PRKAG2 – Protein kinase AMP-activated non-catalytic subunit gamma 2, Chlorocebus sabaeus [A0A0D9R2P0]

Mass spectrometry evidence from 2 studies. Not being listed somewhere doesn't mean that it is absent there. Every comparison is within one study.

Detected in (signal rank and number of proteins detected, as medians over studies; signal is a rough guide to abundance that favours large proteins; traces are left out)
- Vero E6 cells (Chlorocebus sabaeus with Severe acute respiratory syndrome coronavirus 2) [no. 3900 of 6100 (1 study)]
- COS-7 cells [no. 4400 of 7900 (1 study)]
- Vero E6 cells [no. 4100 of 6100 (1 study)]